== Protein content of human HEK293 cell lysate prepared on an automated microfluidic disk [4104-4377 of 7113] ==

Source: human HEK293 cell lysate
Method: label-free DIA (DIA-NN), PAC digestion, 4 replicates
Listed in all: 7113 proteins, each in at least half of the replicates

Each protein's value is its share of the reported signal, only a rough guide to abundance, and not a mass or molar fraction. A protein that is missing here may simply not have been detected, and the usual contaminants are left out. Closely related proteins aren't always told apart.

Rank	Gene name	Accession	Name	Share (ppm)
4104	LRRFIP2	Q9Y608	Leucine-rich repeat flightless-interacting protein 2	21
4105	WASHC4	Q2M389	WASH complex subunit 4	21
4106	GOLT1B	Q9Y3E0	Vesicle transport protein GOT1B	21
4107	CBFA2T2	O43439	Protein CBFA2T2	21
4108	PROSER2	Q86WR7	Proline and serine-rich protein 2	21
4109	TACC3	Q9Y6A5	Transforming acidic coiled-coil-containing protein 3	21
4110	RBM20	Q5T481	RNA-binding protein 20	21
4111	TM9SF4	Q92544	Transmembrane 9 superfamily member 4	21
4112	PIP5K1A	Q99755	Phosphatidylinositol 4-phosphate 5-kinase type-1 alpha	21
4113	CAMSAP2	Q08AD1	Calmodulin-regulated spectrin-associated protein 2	21
4114	TFDP1	Q14186	Transcription factor Dp-1	21
4115	PARP2	Q9UGN5	Poly [ADP-ribose] polymerase 2	21
4116	HSP90AB3P	Q58FF7	Putative heat shock protein HSP 90-beta-3	21
4117	DYRK1A	Q13627	Dual specificity tyrosine-phosphorylation-regulated kinase 1A	21
4118	ARHGEF18	Q6ZSZ5	Rho guanine nucleotide exchange factor 18	21
4119	TOPBP1	Q92547	DNA topoisomerase 2-binding protein 1	21
4120	USP48	Q86UV5	Ubiquitin carboxyl-terminal hydrolase 48	21
4121	BLOC1S1	P78537	Biogenesis of lysosome-related organelles complex 1 subunit 1	21
4122	ATG4B	Q9Y4P1	Cysteine protease ATG4B	21
4123	CD9	P21926	CD9 antigen	21
4124	CUL7	Q14999	Cullin-7	21
4125	ERCC6L	Q2NKX8	DNA excision repair protein ERCC-6-like	21
4126	ELP5	Q8TE02	Elongator complex protein 5	21
4127	RAB9B	Q9NP90	Ras-related protein Rab-9B	21
4128	RPUSD3	Q6P087	Mitochondrial mRNA pseudouridine synthase RPUSD3	21
4129	ATAD2B	Q9ULI0	ATPase family AAA domain-containing protein 2B	21
4130	SIRT5	Q9NXA8	NAD-dependent protein deacylase sirtuin-5, mitochondrial	21
4131	ERCC2	P18074	General transcription and DNA repair factor IIH helicase subunit XPD	21
4132	REXO4	Q9GZR2	RNA exonuclease 4	21
4133	POLE	Q07864	DNA polymerase epsilon catalytic subunit A	21
4134	HACL1	Q9UJ83	2-hydroxyacyl-CoA lyase 1	21
4135	PKN1	Q16512	Serine/threonine-protein kinase N1	21
4136	NRF1	Q16656	Nuclear respiratory factor 1	21
4137	ABCF3	Q9NUQ8	ATP-binding cassette sub-family F member 3	21
4138	FBXO3	Q9UK99	F-box only protein 3	21
4139	USP32	Q8NFA0	Ubiquitin carboxyl-terminal hydrolase 32	21
4140	UBE2Q1	Q7Z7E8	Ubiquitin-conjugating enzyme E2 Q1	21
4141	POFUT2	Q9Y2G5	GDP-fucose protein O-fucosyltransferase 2	21
4142	PAPOLG	Q9BWT3	Poly(A) polymerase gamma	21
4143	ACTR1B	P42025	Beta-centractin	21
4144	ATG12	O94817	Ubiquitin-like protein ATG12	21
4145	RCCD1	A6NED2	RCC1 domain-containing protein 1	21
4146	SLC25A52	Q3SY17	Mitochondrial nicotinamide adenine dinucleotide transporter SLC25A52	21
4147	AKAP13	Q12802	A-kinase anchor protein 13	21
4148	LRP1	Q07954	Prolow-density lipoprotein receptor-related protein 1	21
4149	VPS72	Q15906	Vacuolar protein sorting-associated protein 72 homolog	21
4150	CBR3	O75828	Carbonyl reductase [NADPH] 3	21
4151	AKT3	Q9Y243	RAC-gamma serine/threonine-protein kinase	21
4152	TUBA8	Q9NY65	Tubulin alpha-8 chain	21
4153	NLN	Q9BYT8	Neurolysin, mitochondrial	21
4154	TRMT5	Q32P41	tRNA (guanine(37)-N(1))-methyltransferase	21
4155	BCAS3	Q9H6U6	BCAS3 microtubule associated cell migration factor	21
4156	SLC25A19	Q9HC21	Mitochondrial thiamine pyrophosphate carrier	21
4157	MTHFS	P49914	5-formyltetrahydrofolate cyclo-ligase	21
4158	GEMIN8	Q9NWZ8	Gem-associated protein 8	21
4159	PIK3R4	Q99570	Phosphoinositide 3-kinase regulatory subunit 4	21
4160	SCD5	Q86SK9	Stearoyl-CoA desaturase 5	21
4161	SOAT1	P35610	Sterol O-acyltransferase 1	21
4162	WAC	Q9BTA9	WW domain-containing adapter protein with coiled-coil	21
4163	BLOC1S5	Q8TDH9	Biogenesis of lysosome-related organelles complex 1 subunit 5	21
4164	RABEP1	Q15276	Rab GTPase-binding effector protein 1	21
4165	ANAPC16	Q96DE5	Anaphase-promoting complex subunit 16	21
4166	USP19	O94966	Ubiquitin carboxyl-terminal hydrolase 19	21
4167	KIF1B	O60333	Kinesin-like protein KIF1B	21
4168	TNPO2	O14787	Transportin-2	21
4169	TBC1D10A	Q9BXI6	TBC1 domain family member 10A	21
4170	ZHX2	Q9Y6X8	Zinc fingers and homeoboxes protein 2	21
4171	NIF3L1	Q9GZT8	NIF3-like protein 1	21
4172	COMMD3	Q9UBI1	COMM domain-containing protein 3	21
4173	SCAPER	Q9BY12	S phase cyclin A-associated protein in the endoplasmic reticulum	21
4174	UBE4A	Q14139	Ubiquitin conjugation factor E4 A	21
4175	RP2	O75695	Protein XRP2	21
4176	PCF11	O94913	Pre-mRNA cleavage complex 2 protein Pcf11	21
4177	WDR81	Q562E7	WD repeat-containing protein 81	21
4178	FASTKD2	Q9NYY8	FAST kinase domain-containing protein 2, mitochondrial	21
4179	ANAPC5	Q9UJX4	Anaphase-promoting complex subunit 5	21
4180	ABHD12	Q8N2K0	Lysophosphatidylserine lipase ABHD12	21
4181	RTKN	Q9BST9	Rhotekin	21
4182	MBOAT7	Q96N66	Membrane-bound acylglycerophosphatidylinositol O-acyltransferase MBOAT7	21
4183	PKP4	Q99569	Plakophilin-4	20
4184	C12orf57	Q99622	Protein C10	20
4185	POLE2	P56282	DNA polymerase epsilon subunit 2	20
4186	TRAFD1	O14545	TRAF-type zinc finger domain-containing protein 1	20
4187	LPCAT2	Q7L5N7	Lysophosphatidylcholine acyltransferase 2	20
4188	MFN2	O95140	Mitofusin-2	20
4189	CIZ1	Q9ULV3	Cip1-interacting zinc finger protein	20
4190	XIAP	P98170	E3 ubiquitin-protein ligase XIAP	20
4191	NSUN4	Q96CB9	5-cytosine rRNA methyltransferase NSUN4	20
4192	EFNB1	P98172	Ephrin-B1	20
4193	SARM1	Q6SZW1	NAD(+) hydrolase SARM1	20
4194	HAUS5	O94927	HAUS augmin-like complex subunit 5	20
4195	RRAS2	P62070	Ras-related protein R-Ras2	20
4196	MCU	Q8NE86	Calcium uniporter protein, mitochondrial	20
4197	OSBPL9	Q96SU4	Oxysterol-binding protein-related protein 9	20
4198	MANEA	Q5SRI9	Glycoprotein endo-alpha-1,2-mannosidase	20
4199	MELK	Q14680	Maternal embryonic leucine zipper kinase	20
4200	MCRS1	Q96EZ8	Microspherule protein 1	20
4201	CHUK	O15111	Inhibitor of nuclear factor kappa-B kinase subunit alpha	20
4202	WDR54	Q9H977	WD repeat-containing protein 54	20
4203	SUN1	O94901	SUN domain-containing protein 1	20
4204	CXXC1	Q9P0U4	CXXC-type zinc finger protein 1	20
4205	DDB2	Q92466	DNA damage-binding protein 2	20
4206	CTDP1	Q9Y5B0	RNA polymerase II subunit A C-terminal domain phosphatase	20
4207	KMT2D	O14686	Histone-lysine N-methyltransferase 2D	20
4208	NAA40	Q86UY6	N-alpha-acetyltransferase 40	20
4209	CHRAC1	Q9NRG0	Chromatin accessibility complex protein 1	20
4210	ARHGAP19	Q14CB8	Rho GTPase-activating protein 19	20
4211	GTF2E2	P29084	Transcription initiation factor IIE subunit beta	20
4212	CNN2	Q99439	Calponin-2	20
4213	DCAF8	Q5TAQ9	DDB1- and CUL4-associated factor 8	20
4214	CENPK	Q9BS16	Centromere protein K	20
4215	KATNB1	Q9BVA0	Katanin p80 WD40 repeat-containing subunit B1	20
4216	MTIF2	P46199	Translation initiation factor IF-2, mitochondrial	20
4217	TTC19	Q6DKK2	Tetratricopeptide repeat protein 19, mitochondrial	20
4218	APBB1	O00213	Amyloid beta precursor protein binding family B member 1	20
4219	RSRC1	Q96IZ7	Serine/Arginine-related protein 53	20
4220	TFB2M	Q9H5Q4	Dimethyladenosine transferase 2, mitochondrial	20
4221	PTER	Q96BW5	N-acetyltaurine hydrolase	20
4222	SMARCAD1	Q9H4L7	SWI/SNF-related matrix-associated actin-dependent regulator of chromatin subfamily A containing DEAD/H box 1	20
4223	IGSF8	Q969P0	Immunoglobulin superfamily member 8	20
4224	CHDH	Q8NE62	Choline dehydrogenase, mitochondrial	20
4225	HMCES	Q96FZ2	Abasic site processing protein HMCES	20
4226	BUB1B	O60566	Mitotic checkpoint serine/threonine-protein kinase BUB1 beta	20
4227	ZMYM3	Q14202	Zinc finger MYM-type protein 3	20
4228	STX5	Q13190	Syntaxin-5	20
4229	PARG	Q86W56	Poly(ADP-ribose) glycohydrolase	20
4230	NFKB2	Q00653	Nuclear factor NF-kappa-B p100 subunit	20
4231	UXT	Q9UBK9	Protein UXT	20
4232	GRK2	P25098	Beta-adrenergic receptor kinase 1	20
4233	TUBGCP3	Q96CW5	Gamma-tubulin complex component 3	20
4234	C19orf25	Q9UFG5	UPF0449 protein C19orf25	20
4235	ERCC1	P07992	DNA excision repair protein ERCC-1	20
4236	NSUN6	Q8TEA1	tRNA (cytosine(72)-C(5))-methyltransferase NSUN6	20
4237	HSPA13	P48723	Heat shock 70 kDa protein 13	20
4238	COX19	Q49B96	Cytochrome c oxidase assembly protein COX19	20
4239	DOCK1	Q14185	Dedicator of cytokinesis protein 1	20
4240	WASH3P	C4AMC7	Putative WAS protein family homolog 3	20
4241	SBF1	O95248	Myotubularin-related protein 5	20
4242	RPAP2	Q8IXW5	Putative RNA polymerase II subunit B1 CTD phosphatase RPAP2	20
4243	HIKESHI	Q53FT3	Protein Hikeshi	20
4244	DHPS	P49366	Deoxyhypusine synthase	20
4245	ELAVL2	Q12926	ELAV-like protein 2	20
4246	ZNF644	Q9H582	Zinc finger protein 644	20
4247	DCLRE1A	Q6PJP8	DNA cross-link repair 1A protein	20
4248	SLC25A21	Q9BQT8	Mitochondrial 2-oxodicarboxylate carrier	20
4249	CAP2	P40123	Adenylyl cyclase-associated protein 2	20
4250	TFCP2	Q12800	Alpha-globin transcription factor CP2	20
4251	ARK2N	Q96B23	Protein ARK2N	20
4252	BAK1	Q16611	Bcl-2 homologous antagonist/killer	20
4253	GLIPR2	Q9H4G4	Golgi-associated plant pathogenesis-related protein 1	20
4254	MED24	O75448	Mediator of RNA polymerase II transcription subunit 24	20
4255	SH3BGRL2	Q9UJC5	SH3 domain-binding glutamic acid-rich-like protein 2	20
4256	TMEM256	Q8N2U0	Transmembrane protein 256	20
4257	TAF8	Q7Z7C8	Transcription initiation factor TFIID subunit 8	20
4258	SMAD5	Q99717	Mothers against decapentaplegic homolog 5	20
4259	GHDC	Q8N2G8	GH3 domain-containing protein	20
4260	USP24	Q9UPU5	Ubiquitin carboxyl-terminal hydrolase 24	20
4261	HDHD2	Q9H0R4	Haloacid dehalogenase-like hydrolase domain-containing protein 2	20
4262	GCC2	Q8IWJ2	GRIP and coiled-coil domain-containing protein 2	20
4263	DENND4C	Q5VZ89	DENN domain-containing protein 4C	20
4264	PACS1	Q6VY07	Phosphofurin acidic cluster sorting protein 1	20
4265	MYCBP2	O75592	E3 ubiquitin-protein ligase MYCBP2	20
4266	GABPA	Q06546	GA-binding protein alpha chain	20
4267	GPATCH2	Q9NW75	G patch domain-containing protein 2	20
4268	PRKAG1	P54619	5'-AMP-activated protein kinase subunit gamma-1	20
4269	PIGS	Q96S52	GPI-anchor transamidase component PIGS	20
4270	GMEB2	Q9UKD1	Glucocorticoid modulatory element-binding protein 2	20
4271	MOCS2	O96007	Molybdopterin synthase catalytic subunit	20
4272	CNOT8	Q9UFF9	CCR4-NOT transcription complex subunit 8	20
4273	APLP2	Q06481	Amyloid beta precursor like protein 2	20
4274	HOMEZ	Q8IX15	Homeobox and leucine zipper protein Homez	20
4275	WDCP	Q9H6R7	WD repeat and coiled-coil-containing protein	19
4276	MAN2B1	O00754	Lysosomal alpha-mannosidase	19
4277	SFT2D3	Q587I9	Vesicle transport protein SFT2C	19
4278	NDUFAF1	Q9Y375	Complex I intermediate-associated protein 30, mitochondrial	19
4279	TADA1	Q96BN2	Transcriptional adapter 1	19
4280	PRKCI	P41743	Protein kinase C iota type	19
4281	ZC3H7A	Q8IWR0	Zinc finger CCCH domain-containing protein 7A	19
4282	RECQL4	O94761	ATP-dependent DNA helicase Q4	19
4283	WDR62	O43379	WD repeat-containing protein 62	19
4284	ELP4	Q96EB1	Elongator complex protein 4	19
4285	RALGAPB	Q86X10	Ral GTPase-activating protein subunit beta	19
4286	AGO2	Q9UKV8	Protein argonaute-2	19
4287	NDUFA3	O95167	NADH dehydrogenase [ubiquinone] 1 alpha subcomplex subunit 3	19
4288	DERA	Q9Y315	Deoxyribose-phosphate aldolase	19
4289	AFF1	P51825	AF4/FMR2 family member 1	19
4290	FUOM	A2VDF0	Fucose mutarotase	19
4291	HDHD3	Q9BSH5	Haloacid dehalogenase-like hydrolase domain-containing protein 3	19
4292	WIPI2	Q9Y4P8	WD repeat domain phosphoinositide-interacting protein 2	19
4293	SUZ12	Q15022	Polycomb protein SUZ12	19
4294	MEIS1	O00470	Homeobox protein Meis1	19
4295	TBC1D23	Q9NUY8	TBC1 domain family member 23	19
4296	CDC45	O75419	Cell division control protein 45 homolog	19
4297	PFKFB3	Q16875	6-phosphofructo-2-kinase/fructose-2,6-bisphosphatase 3	19
4298	KIAA2013	Q8IYS2	Uncharacterized protein KIAA2013	19
4299	EXD2	Q9NVH0	Exonuclease 3'-5' domain-containing protein 2	19
4300	KIFAP3	Q92845	Kinesin-associated protein 3	19
4301	ERGIC2	Q96RQ1	Endoplasmic reticulum-Golgi intermediate compartment protein 2	19
4302	TNRC6B	Q9UPQ9	Trinucleotide repeat-containing gene 6B protein	19
4303	NME7	Q9Y5B8	Nucleoside diphosphate kinase homolog 7	19
4304	LGMN	Q99538	Legumain	19
4305	C6orf132	Q5T0Z8	Uncharacterized protein C6orf132	19
4306	KIF23	Q02241	Kinesin-like protein KIF23	19
4307	FAM91A1	Q658Y4	Protein FAM91A1	19
4308	TOM1L2	Q6ZVM7	TOM1-like protein 2	19
4309	VAMP8	Q9BV40	Vesicle-associated membrane protein 8	19
4310	LRRC20	Q8TCA0	Leucine-rich repeat-containing protein 20	19
4311	POLR2H	P52434	DNA-directed RNA polymerases I, II, and III subunit RPABC3	19
4312	NF1	P21359	Neurofibromin	19
4313	BCL2L13	Q9BXK5	Bcl-2-like protein 13	19
4314	TADA3	O75528	Transcriptional adapter 3	19
4315	CASC3	O15234	Protein CASC3	19
4316	SLC27A2	O14975	Long-chain fatty acid transport protein 2	19
4317	NEK7	Q8TDX7	Serine/threonine-protein kinase Nek7	19
4318	SPG21	Q9NZD8	Maspardin	19
4319	TRNT1	Q96Q11	CCA tRNA nucleotidyltransferase 1, mitochondrial	19
4320	ANKS1A	Q92625	Ankyrin repeat and SAM domain-containing protein 1A	19
4321	MOCS3	O95396	Adenylyltransferase and sulfurtransferase MOCS3	19
4322	CMTM7	Q96FZ5	CKLF-like MARVEL transmembrane domain-containing protein 7	19
4323	FASTKD3	Q14CZ7	FAST kinase domain-containing protein 3, mitochondrial	19
4324	PBX1	P40424	Pre-B-cell leukemia transcription factor 1	19
4325	SMYD3	Q9H7B4	Histone-lysine N-methyltransferase SMYD3	19
4326	NUDCD1	Q96RS6	NudC domain-containing protein 1	19
4327	MAP2K7	O14733	Dual specificity mitogen-activated protein kinase kinase 7	19
4328	SAMD4B	Q5PRF9	Protein Smaug homolog 2	19
4329	ZNHIT2	Q9UHR6	Zinc finger HIT domain-containing protein 2	19
4330	EBF3	Q9H4W6	Transcription factor COE3	19
4331	ATF7IP	Q6VMQ6	Activating transcription factor 7-interacting protein 1	19
4332	RABGEF1	Q9UJ41	Rab5 GDP/GTP exchange factor	19
4333	DCAF5	Q96JK2	DDB1- and CUL4-associated factor 5	19
4334	CHAC2	Q8WUX2	Glutathione-specific gamma-glutamylcyclotransferase 2	19
4335	KDM5C	P41229	Lysine-specific demethylase 5C	19
4336	VPS26B	Q4G0F5	Vacuolar protein sorting-associated protein 26B	19
4337	CERT1	Q9Y5P4	Ceramide transfer protein	19
4338	CCNA2	P20248	Cyclin-A2	19
4339	PRKG1	Q13976	cGMP-dependent protein kinase 1	19
4340	CHD7	Q9P2D1	Chromodomain-helicase-DNA-binding protein 7	19
4341	RPTOR	Q8N122	Regulatory-associated protein of mTOR	19
4342	SFT2D2	O95562	Vesicle transport protein SFT2B	19
4343	CRTC2	Q53ET0	CREB-regulated transcription coactivator 2	19
4344	UBTD2	Q8WUN7	Ubiquitin domain-containing protein 2	19
4345	NAA30	Q147X3	N-alpha-acetyltransferase 30	19
4346	DNTTIP1	Q9H147	Deoxynucleotidyltransferase terminal-interacting protein 1	19
4347	DIS3L2	Q8IYB7	DIS3-like exonuclease 2	19
4348	KAT2A	Q92830	Histone acetyltransferase KAT2A	19
4349	FASTKD5	Q7L8L6	FAST kinase domain-containing protein 5, mitochondrial	19
4350	SNIP1	Q8TAD8	Smad nuclear-interacting protein 1	19
4351	CPSF4	O95639	Cleavage and polyadenylation specificity factor subunit 4	19
4352	MBLAC2	Q68D91	Acyl-coenzyme A thioesterase MBLAC2	19
4353	DHX40	Q8IX18	Probable ATP-dependent RNA helicase DHX40	19
4354	IFT81	Q8WYA0	Intraflagellar transport protein 81 homolog	19
4355	ITPR3	Q14573	Inositol 1,4,5-trisphosphate-gated calcium channel ITPR3	19
4356	ZDHHC5	Q9C0B5	Palmitoyltransferase ZDHHC5	19
4357	USP13	Q92995	Ubiquitin carboxyl-terminal hydrolase 13	19
4358	ALG2	Q9H553	Alpha-1,3/1,6-mannosyltransferase ALG2	19
4359	GXYLT1	Q4G148	Glucoside xylosyltransferase 1	19
4360	MORC3	Q14149	MORC family CW-type zinc finger protein 3	19
4361	MICU1	Q9BPX6	Calcium uptake protein 1, mitochondrial	19
4362	METTL8	Q9H825	tRNA N(3)-cytidine methyltransferase METTL8, mitochondrial	19
4363	PRKD3	O94806	Serine/threonine-protein kinase D3	19
4364	CTDSPL2	Q05D32	CTD small phosphatase-like protein 2	19
4365	VPS18	Q9P253	Vacuolar protein sorting-associated protein 18 homolog	19
4366	EPB41L5	Q9HCM4	Band 4.1-like protein 5	19
4367	EPN2	O95208	Epsin-2	19
4368	HS2ST1	Q7LGA3	Heparan sulfate 2-O-sulfotransferase 1	19
4369	NMRAL1	Q9HBL8	NmrA-like family domain-containing protein 1	19
4370	HECTD3	Q5T447	E3 ubiquitin-protein ligase HECTD3	19
4371	RBM38	Q9H0Z9	RNA-binding protein 38	18
4372	XYLB	O75191	Xylulose kinase	18
4373	TICAM2	Q86XR7	TIR domain-containing adapter molecule 2	18
4374	MED15	Q96RN5	Mediator of RNA polymerase II transcription subunit 15	18
4375	SMIM20	Q8N5G0	Small integral membrane protein 20	18
4376	CRELD1	Q96HD1	Protein disulfide isomerase CRELD1	18
4377	ANTXR1	Q9H6X2	Anthrax toxin receptor 1	18